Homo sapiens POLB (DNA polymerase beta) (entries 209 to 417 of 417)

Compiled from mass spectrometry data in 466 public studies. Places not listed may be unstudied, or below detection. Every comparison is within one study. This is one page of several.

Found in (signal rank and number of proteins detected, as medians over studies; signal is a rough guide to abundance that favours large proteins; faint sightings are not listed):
urinary bladder: no. 3100 of 4600 (1 study)
U937 cells: no. 3800 of 6800 (2 studies, 3500 to 4100)
SK-N-SH cells (Homo sapiens with Severe acute respiratory syndrome coronavirus 2): no. 3100 of 4600 (1 study)
SK-MEL-2 cells: no. 3700 of 6600 (1 study)
tumor: no. 3600 of 6200 (1 study)
ARPE-19 cells: no. 4200 of 8300 (1 study)
foreskin fibroblasts: no. 4300 of 9000 (1 study)
NT2-D1 cells: no. 3300 of 5000 (1 study)
GAMG cells: no. 3700 of 6600 (1 study)
SW1463 cells: no. 4300 of 8600 (1 study)
KG-1a cells: no. 3600 of 6000 (1 study)
Mast97 cells: no. 4300 of 8700 (1 study)
iPS cells: no. 3900 of 7100 (2 studies, 2800 to 5100)
KBM-7 cells: no. 4100 of 7500 (1 study)
cancer cell lines: no. 3900 of 6900 (2 studies, 3600 to 4200)
U2OS cells: no. 4000 of 7400 (7 studies, 3500 to 5700)
hepatocytes: no. 3400 of 5200 (1 study)
A549 cells (Homo sapiens with Influenza A virus): no. 4400 of 8800 (2 studies, 4300 to 4500)
Hs 578T cells: no. 3500 of 5600 (2 studies, 3100 to 4000)
lymphoma cell lines: no. 4500 of 9100 (1 study)
HMy2.C1R cells: no. 4100 of 7700 (1 study)
glioblastoma cells: no. 4400 of 8700 (2 studies, 3700 to 5100)
fibroblasts: no. 4000 of 7000 (2 studies, 3700 to 4300)
A549-ACE2 cells (Homo sapiens with Severe acute respiratory syndrome coronavirus 2): no. 3800 of 6300 (1 study)
peripheral blood AML blasts: no. 3500 of 5500 (1 study)
KMS-34 cells: no. 3200 of 4700 (1 study)
HepG2 cells: no. 4100 of 7400 (14 studies, middle half 3300 to 4500)
HFFF-TERT fibroblasts (Homo sapiens with human cytomegalovirus): no. 3600 of 5800 (1 study)
MDA-MB-468 cells: no. 3900 of 6700 (3 studies, 2700 to 4200)
iPSC-derived endothelial cells: no. 3900 of 6700 (1 study)
colon organoids: no. 4100 of 7500 (1 study)
SNU-423 cells: no. 3900 of 6600 (1 study)
A549 cells: no. 4300 of 8000 (8 studies, middle half 3400 to 4800)
MFM223 and MDA-MB-231 cells: no. 4000 of 6900 (1 study)
astrocytes: no. 3600 of 5600 (1 study)
A549-ACE2 cells: no. 3800 of 6300 (1 study)
RPMI-8226 cells: no. 3800 of 6200 (2 studies, 3100 to 4500)
DLD-1 cells: no. 4600 of 8900 (3 studies, 4200 to 5500)
liver: no. 4200 of 7500 (2 studies, 4200 to 4300)
SK-N-BE(2) cells: no. 4000 of 6600 (2 studies, 3400 to 4500)
KM12C cells: no. 4000 of 6800 (1 study)
TT cells: no. 4400 of 8100 (1 study)
T-REx-293 cells: no. 4100 of 7100 (2 studies, 3500 to 4800)
LNCaP AI cells: no. 4100 of 6700 (1 study)
skin organoid epidermis: no. 4200 of 7100 (1 study)
N/TERT-1 keratinocytes: no. 4100 of 6900 (1 study)
OVCAR-3 cells: no. 4600 of 8700 (2 studies, 4000 to 5300)
PSN1 cells: no. 4700 of 8900 (1 study)
MOLM-13 cells: no. 3800 of 5800 (3 studies, 2600 to 4800)
HL-60 cells: no. 3800 of 5900 (1 study)
ovarian tumor: no. 4500 of 8100 (2 studies, 3800 to 5200)
PC-3 cells: no. 4400 of 7500 (4 studies, 3600 to 5000)
pancreatic tumor: no. 4600 of 8200 (2 studies, 3900 to 5200)
stem cell-derived cerebral organoids: no. 3700 of 5600 (1 study)
patient-derived tumoroids: no. 4100 of 6600 (1 study)
SW620 cells: no. 4300 of 7200 (2 studies, 4200 to 4300)
CD8+ CAR-T cells: no. 4000 of 6400 (1 study)
fibroblasts (Homo sapiens with Murine respirovirus): no. 4400 of 7300 (1 study)
RKO cells: no. 4300 of 7100 (4 studies, 3600 to 4500)
MIA PaCa-2 cells: no. 4500 of 7800 (2 studies, 3900 to 5100)
HEL92.1.7 cells: no. 3900 of 5800 (1 study)
EGI-1 cells: no. 3900 of 5800 (1 study)
BT-20 cells: no. 4600 of 8100 (1 study)
HUVEC: no. 4800 of 8500 (3 studies, 4300 to 4900)
QBI-293 cells: no. 4300 of 7000 (1 study)
MAST109 cells: no. 4900 of 8700 (1 study)
intestinal organoid monolayers (Homo sapiens with microbial community): no. 4200 of 6300 (1 study)
U1 cells (Homo sapiens with Human immunodeficiency virus 1): no. 4200 of 6400 (1 study)
HMC3 cells: no. 4700 of 8100 (2 studies, 4500 to 5000)
OCI-AML5 cells: no. 4100 of 5900 (1 study)
iPSC-derived astrocytes: no. 4200 of 6100 (2 studies, 3500 to 4800)
transplanted colon organoids: no. 4400 of 6700 (1 study)
THP-1 cells: no. 4400 of 6600 (2 studies, 3900 to 4900)
BLM cells: no. 4800 of 7700 (1 study)
NCI-H1975 cells: no. 4800 of 7900 (1 study)
iPSC-derived astrocytes (Homo sapiens with JC polyomavirus): no. 4700 of 7600 (1 study)
NB1 cells: no. 5000 of 8300 (2 studies, 4200 to 5700)
LNCaP cells: no. 4400 of 6600 (3 studies, 3200 to 4500)
HFFF-TERT fibroblasts (Homo sapiens with Human betaherpesvirus 5): no. 4800 of 7800 (1 study)
jejunal enteroids: no. 4500 of 6700 (1 study)
SKOV3-IP1 cells: no. 4400 of 6300 (1 study)
endothelial colony forming cells: no. 5000 of 8300 (1 study)
A-498 cells: no. 4800 of 7400 (1 study)
colorectal tumor: no. 5500 of 10000 (1 study)
Huh7 cells (Homo sapiens with SARS coronavirus): no. 4500 of 6500 (1 study)
OV231 cells: no. 4700 of 7200 (1 study)
LS1034 cells: no. 5000 of 7900 (1 study)
A549-hACE2 cells (Homo sapiens with Severe acute respiratory syndrome coronavirus 2): no. 4600 of 6700 (1 study)
A549-hACE2 cells: no. 4600 of 6700 (1 study)
MCF10A cells: no. 4800 of 7300 (4 studies, 3200 to 5600)
HAP1 cells: no. 4800 of 7200 (7 studies, 2700 to 5900)
kidney tubular epithelial cells: no. 5500 of 9200 (1 study)
Ramos cells: no. 4700 of 6800 (1 study)
1BR3-hTERT cells: no. 5000 of 7400 (1 study)
MCF-7 cells: no. 5200 of 7800 (9 studies, middle half 4500 to 5500)
brain endothelial cells: no. 5400 of 8500 (1 study)
HT-29 cells: no. 5600 of 9100 (3 studies, 4600 to 6100)
aortic endothelial cells: no. 5500 of 8600 (1 study)
lung endothelial cells: no. 5500 of 8500 (1 study)
urothelial cells: no. 5200 of 7500 (1 study)
HT-1080 cells: no. 5700 of 8900 (1 study)
kidney endothelial cells: no. 5600 of 8500 (1 study)
Huh7 cells (Homo sapiens with Severe acute respiratory syndrome coronavirus 2): no. 5300 of 7600 (1 study)
liver endothelial cells: no. 5700 of 8400 (1 study)

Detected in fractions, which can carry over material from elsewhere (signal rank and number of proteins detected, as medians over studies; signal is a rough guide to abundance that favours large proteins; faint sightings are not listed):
fibroblasts, nucleus: no. 1800 of 6600 (1 study)
fibroblasts, nucleus (Homo sapiens with Murine respirovirus): no. 1800 of 6600 (1 study)

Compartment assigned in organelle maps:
nucleus: U2OS cells, NCI-H1568 cells, NCI-H1975 cells, NCI-H2009 cells, NCI-H727 cells, Flp-In 293 cells, HEK293 cells, iNeurons
nucleosol: HCC827 cells, MCF7 cells, NCI-H322 cells

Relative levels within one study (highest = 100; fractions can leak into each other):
HCC1187 cells 100, HCC1954 cells 97, HCC1937 cells 94, HCC1569 cells 63, down to MCF7 cells 40
T47D cells 100, HCC38 cells 84, HCC1419 cells 75, SUM149PT cells 75, down to MCF7 cells 46
HCC1599 cells 100, HCC1937 cells 99, SUM185PE cells 66, MDA-MB-453 cells 63, down to BT-549 cells 46
KG-1 cells 100, RS4;11 cells 57, ME-1 cells 52, Kasumi-1 cells 51, down to HL-60 cells 13
G-361 cells 100, SK-MEL-3 cells 71, A375 cells 66, SK-MEL-1 cells 58, down to RPMI-7951 cells 38
COG-LL-355h cells 100, RCH-ACV cells 87, MHH-CALL-4 cells 85, COG-LL-402h cells 84, down to MHH-CALL-2 cells 45
COR-L24 cells 100, KYSE-270 cells 51, SU.86.86 cells 51, TT cells 32
Jurkat cells 100, HEK293T cells 81, SK-N-AS cells 80, CAL-33 cells 43
PLC/PRF/5 cells 100, Hep3B cells 99, HepG2 cells 83, Huh7 cells 82, down to SNU-387 cells 18
SK-MEL-2 cells 100, K562 cells 97, Jurkat cells 86, SK-MEL-147 cells 77, down to MCF7 cells 24
HPAC cells 100, MIA PaCa-2 cells 7, SW1990 cells 6, AsPC-1 cells 4, down to Panc 10.05 cells 2
Jurkat cells 100, HEK293 cells 96, LNCaP cells 42, U2OS cells 42, down to MCF7 cells 11
fractions of neural stem cells: nucleus 100, whole 33, cytosol 21

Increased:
22Rv1 prostate cancer cells vs benign RWPE-1 cells, both in MEM, in human 22Rv1 prostate cancer cells vs human RWPE-1 benign prostate epithelial cells: 3.7x (n=3)
vemurafenib (24 h) vs untreated, in human A375 melanoma cells: 1.7x (n=3)
HIV-1 and SARS-CoV-2 co-infection vs mock, in primary human brain astrocytes cultured from healthy cortical tissue: 1.4x (n=3)
FBL knockdown vs scrambled control, 96 h, in cultured human cells: 1.3x (n=3)
neoplastic parenchyma vs histologically healthy acinar parenchyma, in microdissected parenchymal regions of pancreas from pancreatic ductal adenocarcinoma patients: 4.2x (n=9)
heat shock vs control, in crude chromatin fraction of human HEK293 cells: 3x (n=3)
heat shock followed by recovery vs control, in crude chromatin fraction of human HEK293 cells: 2.3x (n=3)
doxycycline-induced SPG7 E409Q vs uninduced (DMSO), in human HEK cells with inducible His-tagged SPG7: 1.5x (n=5)
day 8 vs day 0 of neuronal differentiation, in H9 human embryonic stem cells differentiating into induced neurons by NGN2 induction: 1.6x (n=2)
day 10 vs day 0 of neuronal differentiation, in H9 human embryonic stem cells differentiating into induced neurons by NGN2 induction: 1.8x (n=2)
day 12 vs day 0 of neuronal differentiation, in H9 human embryonic stem cells differentiating into induced neurons by NGN2 induction: 1.5x (n=2)
day 7 of neuronal induction vs undifferentiated iPSCs, in human iPSC-derived cells carrying doxycycline-inducible NGN2, cultured feeder-free: 1.8x (n=3)
iPSC 201B7 vs parental dermal fibroblasts, in human induced pluripotent stem cells 201B7 vs human dermal fibroblasts HDF1388 in culture: 4.3x (n=3)
day 7 of neuronal differentiation vs undifferentiated iPSCs, in human KOLF2.1J iPSCs differentiated into neurons in culture: 2x (n=5)
day 10 of neuronal differentiation vs undifferentiated iPSCs, in human KOLF2.1J iPSCs differentiated into neurons in culture: 2x (n=5)
day 14 of neuronal differentiation vs undifferentiated iPSCs, in human KOLF2.1J iPSCs differentiated into neurons in culture: 1.9x (n=5)
day 21 of neuronal differentiation vs undifferentiated iPSCs, in human KOLF2.1J iPSCs differentiated into neurons in culture: 1.7x (n=5)
day 7 of differentiation vs day 0 iPSCs, in human Ff-I01 iPSCs differentiated into hepatocyte-like cells in 2D culture: 1.6x (n=3)
day 9 of differentiation vs day 0 iPSCs, in human Ff-I01 iPSCs differentiated into hepatocyte-like cells in 2D culture: 1.7x (n=3)
differentiation day 2 (48 h) vs proliferating myoblasts (day -1), in immortalized human KM155C25 skeletal muscle satellite cells: 1.5x (n=3)
differentiation day 3 (72 h) vs proliferating myoblasts (day -1), in immortalized human KM155C25 skeletal muscle satellite cells: 1.9x (n=3)
differentiation day 4 (96 h) vs proliferating myoblasts (day -1), in immortalized human KM155C25 skeletal muscle satellite cells: 2x (n=3)
hepatocellular carcinoma tumor vs adjacent non-tumor tissue, in liver tissue from patients with hepatocellular carcinoma: 1.8x (n=124)
MALAT1 knockdown vs negative control, in human LM3 hepatocellular carcinoma cells: quantified only in MALAT1 knockdown (n=3)
LNCaP prostate cancer cells vs benign RWPE-1 cells, both in MEM, in human LNCaP prostate cancer cells vs human RWPE-1 benign prostate epithelial cells: 2.3x (n=3)
lung tumor vs normal tumor-adjacent tissue, in lung tissue of non-small cell lung cancer patients: 1.5x (n=25)
STARD7 shRNA knockdown vs control shRNA, in human MCF7 breast cancer cells: 2.6x (n=3)
100 nM crenolanib vs DMSO control, in human MOLM-14 acute myeloid leukemia cells: 1.4x (n=3)
crenolanib plus HPI-1 combination vs DMSO control, in human MOLM-14 acute myeloid leukemia cells: 1.4x (n=3)
ALKAL2 with lorlatinib vs ALKAL2 alone, 24 h, in human NB1 neuroblastoma cells: 1.4x (n=2)
5 uM brequinar (24 h) vs DMSO, in human PaTu-8902 pancreatic cancer cells: 1.4x (n=3)
500 nM brequinar (7 days) vs DMSO, in human PaTu-8902 pancreatic cancer cells: 1.7x (n=3)
5 uM brequinar (7 days) vs DMSO, in human PaTu-8902 pancreatic cancer cells: 2.9x (n=3)
PC3 prostate cancer cells vs benign RWPE-1 cells, both in MEM, in human PC3 prostate cancer cells vs human RWPE-1 benign prostate epithelial cells: 1.6x (n=3)
day 3 vs day 0 of neuronal induction, 2D culture, in human ReNcell neural stem cells differentiated into neurons: 1.7x (n=2)
day 8 vs day 0 of neuronal induction, 2D culture, in human ReNcell neural stem cells differentiated into neurons: 1.4x (n=2)
differentiated vs undifferentiated, wild type, in human SH-SY5Y neuroblastoma cells: 1.7x (n=3)
retinoic acid then retinoic acid plus TPA in 10% FBS for 6 days vs undifferentiated, in human SH-SY5Y neuroblastoma cells: 1.5x (n=3)
differentiation for 10 days vs undifferentiated, wild type, in human SH-SY5Y neuroblastoma cells: 1.5x (n=3)
8 days vs 0 min of differentiation, in human pluripotent stem cells differentiating into cerebral organoids: 1.3x (n=4)
MZ1-resistant vs parental, in human SUM159 breast cancer cells: 2.4x (n=4)
H2O2 (20 min) vs untreated, in chromatin fraction of human U2OS cells: 2.1x (n=4)

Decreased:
osteogenic induction for 14 days vs growth medium (day 0), mock control cells, in human ASC/TERT1 adipose-derived mesenchymal stem cells carrying an empty vector: 1.9x (n=3)
osteogenic induction for 14 days vs growth medium (day 0), control shRNA cells, in human ASC/TERT1 adipose-derived mesenchymal stem cells carrying a control shRNA vector: 3.7x (n=3)
EBV infection (2 days) vs uninfected, in primary B cells isolated from human peripheral blood and cultured: 1.7x (n=3)
EBV infection (4 days) vs uninfected, in primary B cells isolated from human peripheral blood and cultured: 2.1x (n=3)
EBV infection (7 days) vs uninfected, in primary B cells isolated from human peripheral blood and cultured: 2x (n=3)
EBV infection (14 days) vs uninfected, in primary B cells isolated from human peripheral blood and cultured: 1.9x (n=3)
EBV infection (28 days) vs uninfected, in primary B cells isolated from human peripheral blood and cultured: 2x (n=3)
differentiated cells vs stem cells, in differentiated epithelial cells of human colon organoids grown in vitro vs stem cells of human colon organoids grown in vitro: 1.5x (n=3)
cortical organoids (BrainPhys medium) vs undifferentiated iPSCs, in 10-week cortical organoids differentiated from human induced pluripotent stem cells vs human induced pluripotent stem cells (UCLiOO017-A-1 line): 2x (n=3)
CB039 (24 h) vs DMSO, in human HCT-116 colon cancer cells: 1.5x (n=4)
indisulam (24 h) vs DMSO, in human HCT116 cells: 1.9x (n=6)
day 60 vs day 5 of maturation, wild type, in human iPSC-derived cardiomyocytes: 3.3x (n=3)
day 17 of differentiation vs day 0 iPSCs, in human Ff-I01 iPSCs differentiated into hepatocyte-like cells in 2D culture: 2.1x (n=2)
day 21 of differentiation vs day 0 iPSCs, in human Ff-I01 iPSCs differentiated into hepatocyte-like cells in 2D culture: 2.2x (n=3)
chronic BRAF-inhibitor resistant vs parental, both DMSO-treated, in human K029A melanoma cells: 1.9x (n=3)
heat shock (0 h recovery) vs mock shock, in NP-40-soluble proteins of human K562 cells: 1.8x (n=3)
heat shock (1 h recovery) vs mock shock, in NP-40-soluble proteins of human K562 cells: 1.5x (n=3)
heat shock (2 h recovery) vs mock shock, in NP-40-soluble proteins of human K562 cells: 1.6x (n=3)
palbociclib (7 days) vs DMSO, in serum-containing medium, in human MDA-MB-231 breast cancer cells: 1.3x (n=2)
palbociclib (7 days) vs DMSO, serum-free medium for the last 24 h, in human MDA-MB-231 breast cancer cells: 1.3x (n=3)
EZH2 inhibitor vs DMSO, in human OCI-Ly18 diffuse large B cell lymphoma cells: 7.5x (n=4)
day 59 duct-like organoids vs day 13 pancreatic progenitors, in pancreatic cells differentiated in vitro from human embryonic stem cell line HUES8: 1.8x (n=3)
palbociclib alone (enlarged) vs palbociclib plus Torin1 for 6 days, in human RPE1 cells arrested in G1 with palbociclib: 1.3x (n=3)
retinoic acid (7 days) vs vehicle, in human SH-SY5Y neuroblastoma cells: 2.1x (n=3)

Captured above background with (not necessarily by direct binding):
StcE E447D pull-down vs unenriched lysate, in StcE E447D mucin pull-downs from human Capan-2 pancreatic cancer cell lysate vs human Capan-2 pancreatic cancer cell lysate: 17x (n=3)
TCL1A antibody pull-down vs IgG isotype control, in immunoprecipitates from human chronic lymphocytic leukemia cells vs immunoprecipitates from human B-cell lysates: quantified only in CLL TCL1A IP (n=3)
IQGAP3 promoter region 2 DNA pull-down vs control pull-down, in biotinylated DNA pull-downs from nuclear extracts of human glioblastoma stem cells: 8.3x (n=2)
3xFLAG-DIDO1 pull-down vs empty vector, in anti-FLAG pull-downs from human HEK293T cells transiently transfected with 3xFLAG constructs: quantified only in DIDO1 (n=3)
RNA:ISD hybrid vs single-stranded ISD DNA, in nucleic acid affinity pull-downs from lysates of human THP-1 cells: 2.4x (n=3)
PARP1-GFP pull-down vs GFP alone, unirradiated, in anti-GFP pull-downs from human U2OS (FRT) cells expressing GFP-tagged proteins: 750x (n=4)
PARP1-GFP pull-down vs GFP alone, both UV-C irradiated, in anti-GFP pull-downs from human U2OS (FRT) cells expressing GFP-tagged proteins: 450x (n=4)
GFP-PARP2 pull-down vs GFP alone, both UV-C irradiated, in anti-GFP pull-downs from human U2OS (FRT) cells expressing GFP-tagged proteins: 3.6x (n=4)
GFP-TPX2 pull-down vs GFP alone, in anti-GFP pull-downs from human U2OS cells: quantified only in GFP-TPX2 (n=3)

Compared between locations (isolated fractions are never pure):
nucleus vs cytosol, resting cells, in Homo sapiens CD4+ T cells: 1.6x higher (n=3)
nucleus vs cytoplasm in mock-infected cells, in Homo sapiens cultured cells: 7.7x higher (n=4)
foreskin fibroblasts vs H9 embryonic stem cells, in Homo sapiens: 1.4x lower (n=3)
foreskin fibroblasts vs HS980 embryonic stem cells, in Homo sapiens: 1.6x higher (n=3)
HepG2 cells vs PH5CH hepatocytes, in Homo sapiens: 1.8x higher (n=3)
HT-29 cells vs iPSCs, in Homo sapiens: 2.5x lower (n=3)
nucleus vs whole cell input, in human neural stem cells: 2.8x higher (n=4)
nucleus vs cytosol, in human neural stem cells: 4.4x higher (n=4)
hSYN1::dTomato+ neurons vs SOX2::EGFP+ progenitors at day 40, in Homo sapiens: 1.9x higher (n=3)
hSYN1::dTomato+ neurons vs SOX2::EGFP+ progenitors at day 120, in Homo sapiens: 1.3x higher (n=3)
PC3 vs 22RV1 cells, both vehicle controls in full medium, in Homo sapiens: 2.3x lower (n=2)
RKO cells vs iPSCs, in Homo sapiens: 1.5x lower (n=3)